Title: Staphylococcus aureus SAUSA300_0964, Chitinase-related protein [A0A0H2XED4]

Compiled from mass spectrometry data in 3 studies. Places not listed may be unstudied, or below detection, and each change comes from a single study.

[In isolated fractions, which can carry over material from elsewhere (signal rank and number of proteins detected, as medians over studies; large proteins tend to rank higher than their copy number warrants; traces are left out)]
- cultured cells, culture medium [#53 of 950 (2 studies, 52 to 54)]

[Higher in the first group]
- Staphylococcus aureus USA300 Lac (JE2) cells; 6 µM L15 (5 h) vs DMSO: 2.7x (n=4)

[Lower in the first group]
- secreted proteins (TCA-precipitated culture supernatant) of Staphylococcus aureus USA300 LAC grown in TSB for 15 h; xdrA mutant vs wild type, stationary phase (15 h): 2.4x (n=3)
- secreted proteins from Staphylococcus aureus USA300 LAC cultures grown in TSB; 16 h vs 3 h of growth: 2.6x (n=4)